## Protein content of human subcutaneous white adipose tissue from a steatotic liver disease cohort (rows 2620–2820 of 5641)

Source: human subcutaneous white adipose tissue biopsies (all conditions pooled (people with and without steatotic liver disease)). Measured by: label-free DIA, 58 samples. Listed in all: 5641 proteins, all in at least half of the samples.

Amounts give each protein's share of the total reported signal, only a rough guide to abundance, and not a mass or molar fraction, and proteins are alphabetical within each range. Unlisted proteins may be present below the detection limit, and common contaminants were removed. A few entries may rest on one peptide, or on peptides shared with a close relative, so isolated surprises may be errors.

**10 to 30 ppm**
  Peroxisomal acyl-coenzyme A oxidase 1 (ACOX1)
  Adhesion G protein-coupled receptor L4 (ADGRL4)
  Adenylosuccinate lyase (ADSL)
  Protein argonaute-2 (AGO2)
  RAC-beta serine/threonine-protein kinase (AKT2)
  AP-1 complex subunit gamma-1 (AP1G1)
  ADP-ribosylation factor GTPase-activating protein 2 (ARFGAP2)
  Rho GTPase-activating protein 18 (ARHGAP18)
  ADP-ribosylation factor-like protein 2 (ARL2)
  Armadillo repeat-containing protein 1 (ARMC1)
  Ubiquitin-like modifier-activating enzyme ATG7 (ATG7)
  V-type proton ATPase subunit C 1 (ATP6V1C1)
  Ataxin-2-like protein (ATXN2L)
  Ataxin-3 (ATXN3)
  Methylglutaconyl-CoA hydratase, mitochondrial (AUH)
  Large proline-rich protein BAG6 (BAG6)
  BLOC-1-related complex subunit 7 (BORCS7)
  Serine hydrolase BPHL (BPHL)
  Bactericidal permeability-increasing protein (BPI)
  Histone-arginine methyltransferase CARM1 (CARM1)
  Coiled-coil domain-containing protein 25 (CCDC25)
  Coiled-coil domain-containing protein 80 (CCDC80)
  CD276 antigen (CD276)
  Phosphatidate cytidylyltransferase 2 (CDS2)
  Ceramide transfer protein (CERT1)
  Properdin (CFP)
  Chromodomain-helicase-DNA-binding protein 4 (CHD4)
  Chitinase domain-containing protein 1 (CHID1)
  Probable cytosolic iron-sulfur protein assembly protein CIAO1 (CIAO1)
  Anamorsin (CIAPIN1)
  Chloride intracellular channel protein 2 (CLIC2)
  CAP-Gly domain-containing linker protein 1 (CLIP1)
  COMM domain-containing protein 2 (COMMD2)
  Coordinator of PRMT5 and differentiation stimulator (COPRS)
  Ubiquinone biosynthesis monooxygenase COQ6, mitochondrial (COQ6)
  Coronin-2B (CORO2B)
  Carboxypeptidase Q (CPQ)
  Protein disulfide isomerase CRELD1 (CRELD1)
  Cysteine sulfinic acid decarboxylase (CSAD)
  Cleavage stimulation factor subunit 2 (CSTF2)
  Cortactin-binding protein 2 (CTTNBP2)
  Cullin-1 (CUL1)
  DDB1- and CUL4-associated factor 1 (DCAF1)
  Disks large-associated protein 4 (DLGAP4)
  DnaJ homolog subfamily A member 4 (DNAJA4)
  Developmentally-regulated GTP-binding protein 2 (DRG2)
  Cytoplasmic dynein 1 light intermediate chain 1 (DYNC1LI1)
  Enoyl-CoA delta isomerase 2 (ECI2)
  Epidermal growth factor receptor (EGFR)
  EARP and GARP complex-interacting protein 1 (EIPR1)
  ER membrane protein complex subunit 3 (EMC3)
  ER membrane protein complex subunit 4 (EMC4)
  Echinoderm microtubule-associated protein-like 4 (EML4)
  Endonuclease domain-containing 1 protein (ENDOD1)
  Eosinophil peroxidase (EPX)
  ERI1 exoribonuclease 3 (ERI3)
  Endoplasmic reticulum lectin 1 (ERLEC1)
  Exocyst complex component 4 (EXOC4)
  Coagulation factor IX (F9)
  Fibulin-7 (FBLN7)
  Four and a half LIM domains protein 2 (FHL2)
  Peptidyl-prolyl cis-trans isomerase FKBP14 (FKBP14)
  Protein flightless-1 homolog (FLII)
  GTPase-activating protein and VPS9 domain-containing protein 1 (GAPVD1)
  Golgi to ER traffic protein 4 homolog (GET4)
  Gamma-glutamyl hydrolase (GGH)
  PDZ domain-containing protein GIPC1 (GIPC1)
  Glia maturation factor beta (GMFB)
  G-protein-signaling modulator 3 (GPSM3)
  Probable glutathione peroxidase 8 (GPX8)
  Hydroxycarboxylic acid receptor 2 (HCAR2)
  HIG1 domain family member 1A, mitochondrial (HIGD1A)
  Protein Hikeshi (HIKESHI)
  11-beta-hydroxysteroid dehydrogenase 1 (HSD11B1)
  Heat shock protein beta-7 (HSPB7)
  Heat shock protein 105 kDa (HSPH1)
  Immunoglobulin-binding protein 1 (IGBP1)
  Insulin-like growth factor-binding protein 6 (IGFBP6)
  Immunoglobulin heavy variable 1-69D (IGHV1-69D/IGHV1-69)
  Immunoglobulin heavy variable 3-72 (IGHV3-72)
  Immunoglobulin kappa variable 1-16 (IGKV1-16)
  Immunoglobulin kappa variable 6D-21 (IGKV6D-21)
  Isochorismatase domain-containing protein 2 (ISOC2)
  Inositol-3-phosphate synthase 1 (ISYNA1)
  Jupiter microtubule associated homolog 1 (JPT1)
  Importin subunit alpha-3 (KPNA4)
  Laminin subunit alpha-1 (LAMA1)
  Laminin subunit alpha-3 (LAMA3)
  LIM domain-containing protein 1 (LIMD1)
  Lipase maturation factor 2 (LMF2)
  Protein LSM14 homolog A (LSM14A)
  Lymphocyte-specific protein 1 (LSP1)
  Acyl-protein thioesterase 2 (LYPLA2)
  LYR motif-containing protein 4 (LYRM4)
  Leucine zipper transcription factor-like protein 1 (LZTFL1)
  Mannan-binding lectin serine protease 1 (MASP1)
  Magnesium-dependent phosphatase 1 (MDP1)
  Uroporphyrinogen-III synthase (Mgu)
  Myeloid leukemia factor 2 (MLF2)
  Matrix metalloproteinase-9 (MMP9)
  Mannose-P-dolichol utilization defect 1 protein (MPDU1)
  Small ribosomal subunit protein mS22 (MRPS22)
  Small ribosomal subunit protein mS23 (MRPS23)
  Ribosome-recycling factor, mitochondrial (MRRF)
  Metaxin-1 (MTX1)
  MYG1 exonuclease (MYG1)
  Unconventional myosin-XVIIIa (MYO18A)
  NADH dehydrogenase [ubiquinone] iron-sulfur protein 6, mitochondrial (NDUFS6)
  Nectin-2 (NECTIN2)
  Nuclear factor 1 B-type (NFIB)
  Cysteine desulfurase (NFS1)
  NHL repeat-containing protein 2 (NHLRC2)
  Protein Niban 2 (NIBAN2)
  Glycylpeptide N-tetradecanoyltransferase 2 (NMT2)
  Nucleolar protein 58 (NOP58)
  Nostrin (NOSTRIN)
  RNA-binding protein Nova-1 (NOVA1)
  Probable aminopeptidase NPEPL1 (NPEPL1)
  Neuronal cell adhesion molecule (NRCAM)
  Numb-like protein (NUMBL)
  Obscurin (OBSCN)
  Protein disulfide-isomerase A5 (PDIA5)
  PDZ and LIM domain protein 3 (PDLIM3)
  Prefoldin subunit 4 (PFDN4)
  Phytanoyl-CoA dioxygenase domain-containing protein 1 (PHYHD1)
  Phosphatidylinositol 5-phosphate 4-kinase type-2 alpha (PIP4K2A)
  Type 2 phosphatidylinositol 4,5-bisphosphate 4-phosphatase (PIP4P2)
  Cytosolic phospholipase A2 (PLA2G4A)
  Phospholipase A-2-activating protein (PLAA)
  Pleckstrin homology domain-containing family F member 1 (PLEKHF1)
  Mitochondrial-processing peptidase subunit beta (PMPCB)
  Pinin (PNN)
  Protein O-glucosyltransferase 3 (POGLUT3)
  DNA-directed RNA polymerases I, II, and III subunit RPABC1 (POLR2E)
  POTE ankyrin domain family member F (POTEF)
  Peptidyl-prolyl cis-trans isomerase E (PPIE)
  Protein phosphatase methylesterase 1 (PPME1)
  Phostensin (PPP1R18)
  Serine/threonine-protein phosphatase 2A 56 kDa regulatory subunit alpha isoform (PPP2R5A)
  5'-AMP-activated protein kinase subunit gamma-1 (PRKAG1)
  Pre-mRNA-processing factor 40 homolog A (PRPF40A)
  Proteasome subunit beta type-10 (PSMB10)
  Proteasome activator complex subunit 2 (PSME2)
  Prostacyclin synthase (PTGIS)
  Protein tyrosine phosphatase type IVA 2 (PTP4A2)
  Tyrosine-protein phosphatase non-receptor type 23 (PTPN23)
  Receptor-type tyrosine-protein phosphatase alpha (PTPRA)
  Receptor-type tyrosine-protein phosphatase gamma (PTPRG)
  Poly(U)-binding-splicing factor PUF60 (PUF60)
  Paxillin (PXN)
  Ras-related protein Rab-32 (RAB32)
  Guanine nucleotide exchange factor MSS4 (RABIF)
  E3 SUMO-protein ligase RanBP2 (RANBP2)
  Ras-interacting protein 1 (RASIP1)
  RNA-binding protein 4B (RBM4B)
  Reticulocalbin-2 (RCN2)
  Protein RER1 (RER1)
  Regucalcin (RGN)
  Rho-associated protein kinase 1 (ROCK1)
  Large ribosomal subunit protein eL43 (RPL37A)
  Ras-related GTP-binding protein A (RRAGA)
  Serum amyloid A-1 protein (SAA1)
  Secretory carrier-associated membrane protein 3 (SCAMP3)
  Scavenger receptor class B member 1 (SCARB1)
  Protein scribble homolog (SCRIB)
  Translocation protein SEC63 homolog (SEC63)
  Selenoprotein F (SELENOF)
  Septin-5 (SEPTIN5)
  Splicing factor 3A subunit 2 (SF3A2)
  Splicing factor 3B subunit 3 (SF3B3)
  Secreted frizzled-related protein 1 (SFRP1)
  Serine hydroxymethyltransferase, mitochondrial (SHMT2)
  Sedoheptulokinase (SHPK)
  Equilibrative nucleoside transporter 1 (SLC29A1)
  Schlafen family member 5 (SLFN5)
  SWI/SNF complex subunit SMARCC2 (SMARCC2)
  Protein SON (SON)
  C-Jun-amino-terminal kinase-interacting protein 4 (SPAG9)
  Signal recognition particle 19 kDa protein (SRP19)
  Serrate RNA effector molecule homolog (SRRT)
  Soluble scavenger receptor cysteine-rich domain-containing protein SSC5D (SSC5D)
  Translocon-associated protein subunit delta (SSR4)
  Starch-binding domain-containing protein 1 (STBD1)
  Antigen peptide transporter 1 (TAP1)
  Threonine--tRNA ligase 1, cytoplasmic (TARS1)
  Threonine--tRNA ligase 2, cytoplasmic (TARS3)
  TBC1 domain family member 17 (TBC1D17)
  Thrombospondin-4 (THBS4)
  Thymocyte nuclear protein 1 (THYN1)
  Transmembrane emp24 domain-containing protein 2 (TMED2)
  Transmembrane protein 256 (TMEM256)
  Tropomodulin-2 (TMOD2)
  Torsin-1A-interacting protein 2 (TOR1AIP2)
  Tumor necrosis factor receptor type 1-associated DEATH domain protein (TRADD)
  Tumor susceptibility gene 101 protein (TSG101)
  UDP-N-acetylhexosamine pyrophosphorylase-like protein 1 (UAP1L1)
  Ubiquitin-like modifier-activating enzyme 6 (UBA6)
  Protein unc-45 homolog A (UNC45A)
  Ubiquinol-cytochrome c reductase complex assembly factor 2 (UQCC2)
  Intermembrane lipid transfer protein VPS13C (VPS13C)
  Zinc finger CCCH-type antiviral protein 1 (ZC3HAV1)